**feh-1 (Protein Fe65 homolog) in Caenorhabditis elegans**

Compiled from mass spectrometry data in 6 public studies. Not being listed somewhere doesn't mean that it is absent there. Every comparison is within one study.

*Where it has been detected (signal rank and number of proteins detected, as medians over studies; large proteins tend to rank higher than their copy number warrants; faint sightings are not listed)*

• young adult: no. 3200 of 5200 (2 studies, 2900 to 3600)
• L4 larva: no. 3800 of 6000 (1 study)

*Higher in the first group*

• whole L1 larvae of Caenorhabditis elegans (wild type N2); UV-B (60 mJ/cm2, 6 h) vs mock treatment: 1.6x (n=5)
• whole L1 larvae of Caenorhabditis elegans lin-52(n771) mutants; UV-B (60 mJ/cm2, 6 h) vs mock treatment: 1.7x (n=5)
• whole 4-day-old adult Caenorhabditis elegans EG1285 unc-47p::GFP GABAergic reporter worms; 200 µg/mL silica nanoparticles vs water mock control: 2.2x (n=6)

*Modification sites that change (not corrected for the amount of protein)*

• S177 phosphorylation (Q9BKZ9): L1 larvae of Caenorhabditis elegans; daf-15 knockdown vs control: 3.1x higher (n=10)